**Sh3rf1 E3 ubiquitin-protein ligase SH3RF1, Mus musculus**

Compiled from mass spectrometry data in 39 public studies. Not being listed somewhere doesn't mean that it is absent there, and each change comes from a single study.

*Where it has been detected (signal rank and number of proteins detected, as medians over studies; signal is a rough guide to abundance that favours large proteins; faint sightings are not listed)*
- striatum [#2900 of 8800 (1 study)]
- glomeruli [#3400 of 9700 (1 study)]
- cortical neurons [#3400 of 8600 (1 study)]
- femur [#3400 of 6200 (1 study)]
- brain [#4200 of 9400 (3 studies, 1200 to 5000)]
- glomerulus [#3600 of 6300 (1 study)]
- lung fibroblasts [#3800 of 7100 (1 study)]
- MH22a cells [#3600 of 6300 (1 study)]
- lung adenocarcinoma cells [#3600 of 5500 (1 study)]
- pelvis [#3800 of 6100 (1 study)]
- primary neurons [#4800 of 9200 (1 study)]
- liver sinusoidal endothelial cells [#4100 of 6500 (1 study)]
- cerebral cortex [#4300 of 6600 (3 studies, 4000 to 5700)]
- forearm bone [#4300 of 6400 (1 study)]
- hippocampus [#4500 of 6900 (4 studies, 2400 to 4900)]
- B16-F10 cells [#4600 of 7400 (1 study)]
- liver [#5600 of 11000 (1 study)]
- embryonic stem cells [#4500 of 6600 (2 studies, 3400 to 5700)]
- CD8+ T cells [#5000 of 7900 (1 study)]
- B cells [#4900 of 7500 (1 study)]
- thalamus [#5500 of 8800 (1 study)]
- Th2 cells [#5000 of 7200 (1 study)]
- kidney [#6100 of 11000 (1 study)]
- kidney glomerulus [#6000 of 8800 (1 study)]
- embryonic fibroblasts [#6200 of 9000 (1 study)]

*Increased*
- CD3/CD28 activation for 48 h vs non-stimulated, empty vector [primary CD4+ T cells from mice transduced with an empty vector]: 1.7-fold (n=4)
- CD3/CD28 stimulation for 48 h vs not stimulated, Foxk1 knockout [CD8+ T cells from wild-type mice]: 3.2-fold (n=4)
- postnatal day 5 vs day 2 [oocytes isolated from mouse ovaries]: quantified only in P5 (n=6)

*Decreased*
- CYLD-deficient vs wild-type, day 3 of reprogramming [mouse embryonic fibroblasts and early iPSC colonies during reprogramming with Yamanaka factors]: quantified only in WT day 3 (n=3)
- CYLD-deficient vs wild-type, day 4 of reprogramming [mouse embryonic fibroblasts and early iPSC colonies during reprogramming with Yamanaka factors]: quantified only in WT day 4 (n=3)
- cold (5 °C) vs thermoneutral (30 °C), 3 weeks [subcutaneous white adipose tissue of male C57BL/6J mice]: quantified only in sWAT thermoneutral (n=5)

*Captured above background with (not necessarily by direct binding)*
- PSD95 turboID vs no turboID [streptavidin pull-downs of biotinylated proteins from mouse cortical neurons]: quantified only in PSD95 turboID (n=2)
- Myc-BirA*-TRIM9 deltaRING pull-down vs Myc-BirA* alone [streptavidin pull-downs of biotinylated proteins from cultured mouse embryonic cortical neurons]: 3.3-fold (n=2)
- PSD95 intrabody-TurboID vs control TurboID, wild-type mice, 1 month [biotinylated proteins captured from hippocampal CA1 pyramidal neurons of mice]: 3.5-fold (n=4)
- PSD95 intrabody-TurboID vs control TurboID, AppNL-G-F mice, 1 month [biotinylated proteins captured from hippocampal CA1 pyramidal neurons of mice]: 2.8-fold (n=4)
- PSD95 intrabody-TurboID vs control TurboID, wild-type mice, 6 months [biotinylated proteins captured from hippocampal CA1 pyramidal neurons of mice]: 2.8-fold (n=4)
- PSD95 intrabody-TurboID vs control TurboID, AppNL-G-F mice, 6 months [biotinylated proteins captured from hippocampal CA1 pyramidal neurons of mice]: 3.6-fold (n=4); this study has 4 more such comparisons
- BIN1 isoform 1-TurboID vs cytosolic TurboID proximity labeling [streptavidin pull-downs of TurboID-biotinylated proteins from hippocampus-cortex of adult C57BL/6J mice expressing TurboID in neurons after 5 days of biotin in drinking water]: 2.1-fold (n=9)
- BIN1 isoform 1-TurboID vs cytosolic TurboID proximity labeling [streptavidin pull-downs of TurboID-biotinylated proteins from mouse N2a neuroblastoma cells stably expressing TurboID, labelled with 50 µM biotin for 30 min]: 2-fold (n=3)
- PSD-targeted TurboID vs no TurboID [streptavidin pull-downs from somatosensory cortex of Tlx3-Cre mice (layer 5 IT neurons)]: quantified only in Tlx3 PSD (n=2)
- PSD-targeted TurboID vs no TurboID [streptavidin pull-downs from somatosensory cortex of Sim1-Cre mice (layer 5 PT neurons)]: quantified only in Sim1 PSD (n=2)

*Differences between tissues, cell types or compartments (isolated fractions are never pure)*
- kidney vs brain [Mus musculus]: 1.6-fold lower (n=2)

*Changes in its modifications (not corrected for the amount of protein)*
- S730 phosphorylation (Q69ZI1): 32 °C vs 37 °C, both in 350 mOsm/l medium [quiescent primary lung fibroblasts from mice, grown to confluence in culture]: 1.4-fold lower (n=2)
- S741 phosphorylation (Q69ZI1): MEK inhibitor vs DMSO [mouse Ba/F3 pro-B cells expressing JAK2 V617F]: 4.4-fold lower (n=4)
- S745 phosphorylation (Q69ZI1): insulin (100 nM, 10 min) vs no insulin, in control cells [mouse 3T3-L1 adipocytes differentiated in culture]: 2-fold higher (n=6)
- S745 phosphorylation (Q69ZI1): MEK inhibitor vs DMSO [mouse Ba/F3 pro-B cells expressing JAK2 V617F]: 2.8-fold lower (n=4)
- T747 phosphorylation (Q69ZI1): insulin (100 nM, 10 min) vs no insulin, in dexamethasone-treated cells [mouse 3T3-L1 adipocytes differentiated in culture]: 2.3-fold lower (n=4)
- T747 phosphorylation (Q69ZI1): insulin (100 nM, 10 min) vs no insulin, in MPQ-treated cells [mouse 3T3-L1 adipocytes differentiated in culture]: 1.8-fold lower (n=4)
- T747 phosphorylation (Q69ZI1): MEK inhibitor vs DMSO [mouse Ba/F3 pro-B cells expressing JAK2 V617F]: 4.2-fold lower (n=4)
- Y457 phosphotyrosine (Q69ZI1): Fgfr2 lacking exon 18 vs full-length Fgfr2 [mouse NMuMG mammary epithelial cells stably expressing the indicated construct]: quantified only in Fgfr2-dE18 (n=3)